**Metabolites detected in mouse blood plasma by negative-ion LC-MS**

Negative-ion mode mainly detects acids, so organic acids, free fatty acids, sugars and sugar phosphates are captured, while amino acids and acylcarnitines are largely missed. This is plasma from control mice that received saline infusions and no irradiation. Blood was drawn by cardiac puncture into heparin and the plasma was extracted with a methanol, acetonitrile and water mix.

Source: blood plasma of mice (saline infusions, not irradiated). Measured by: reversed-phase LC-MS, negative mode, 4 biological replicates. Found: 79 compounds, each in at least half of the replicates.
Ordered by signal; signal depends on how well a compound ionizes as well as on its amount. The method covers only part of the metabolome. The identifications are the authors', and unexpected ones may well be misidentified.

| metabolite | found in |
| --- | --- |
| Lactic acid | 4/4 |
| Linoleic acid | 4/4 |
| Glucose | 4/4 |
| FA 18:1 | 4/4 |
| Palmitic acid | 4/4 |
| Citric acid | 4/4 |
| Stearic acid | 4/4 |
| Malic acid | 4/4 |
| Pyruvic acid | 4/4 |
| Docosahexaenoic acid | 4/4 |
| FA 16:1 | 4/4 |
| alpha-Linolenic acid | 4/4 |
| Arachidonic acid | 4/4 |
| 3-Sulfocatechol | 4/4 |
| Xanthine | 4/4 |
| Uric acid | 4/4 |
| Ascorbic acid | 4/4 |
| EPA | 4/4 |
| Allantoin | 4/4 |
| 2-Oxoglutaric acid | 4/4 |
| Ribose 1-phosphate | 4/4 |
| Docosapentaenoic acid | 4/4 |
| Inosine | 4/4 |
| Glycerol 3-phosphate | 4/4 |
| Myristic acid | 4/4 |
| Dihomo-gamma-linolenic acid | 4/4 |
| 2-Hydroxyglutaric acid or Citramalic acid | 4/4 |
| CMP | 4/4 |
| Dehydroascorbic acid | 4/4 |
| Ribose | 4/4 |
| Indolepyruvic acid | 4/4 |
| gamma-Glutamylglutamine | 4/4 |
| Nonanoic acid | 4/4 |
| Succinic acid | 4/4 |
| Fumaric acid | 4/4 |
| Stearidonic acid | 4/4 |
| Rhamnose | 4/4 |
| Mannitol or Sorbitol | 4/4 |
| Glucose 6-phosphate or Glucose 1-phosphate | 4/4 |
| Adrenic acid | 4/4 |
| Dodecanedioic acid | 4/4 |
| Heptanoic acid | 4/4 |
| 3D-(3,5/4)-Trihydroxycyclohexane-1,2-dione | 4/4 |
| 4-Acetamidobutanoic acid | 4/4 |
| Arabitol | 4/4 |
| gamma-Glutamylalanine | 4/4 |
| Thymidine | 4/4 |
| Octanoic acid | 3/4 |
| Sphinganine 1-phosphate | 4/4 |
| 2-Phosphoglyceric acid or 3-Phosphoglyceric acid | 4/4 |
| N-Succinyl-glutamate 5-semialdehyde | 4/4 |
| FA 14:1 | 4/4 |
| Thymine | 4/4 |
| Caproic acid | 4/4 |
| Bilirubin | 4/4 |
| Glyceraldehyde 3-phosphate or Dihydroxyacetone phosphate | 4/4 |
| Adenine | 4/4 |
| Cysteic acid | 4/4 |
| Lauric acid | 4/4 |
| Decanoic acid | 4/4 |
| Pyrophosphate | 4/4 |
| 5-Hydroxyindoleacetic acid | 4/4 |
| Phosphocreatine | 4/4 |
| 2-Oxoglutaramic acid | 4/4 |
| dAMP | 4/4 |
| Bisphosphoglyceric acid | 4/4 |
| Phosphoethanolamine | 4/4 |
| Tetrahydrofolic acid | 4/4 |
| cIMP | 4/4 |
| N-Acetylneuraminic acid | 4/4 |
| 6-Hydroxykynurenic acid | 4/4 |
| Phosphoenolpyruvic acid | 4/4 |
| N-Glycolylneuraminic acid | 4/4 |
| gamma-Glutamyltaurine | 4/4 |
| Sedoheptulose 1-phosphate or Sedoheptulose 7-phosphate | 4/4 |
| 8-Methoxykynurenic acid | 4/4 |
| Glucosamine 1-phosphate | 4/4 |
| Undecanoic acid | 4/4 |
| CMP-N-acetylneuraminic acid | 4/4 |

Lactate, glucose, citrate and free fatty acids (linoleic, palmitic and stearic) dominate, which is the expected make-up of plasma. Peak areas depend on how well each compound ionizes, so rankings between different compounds are only approximate.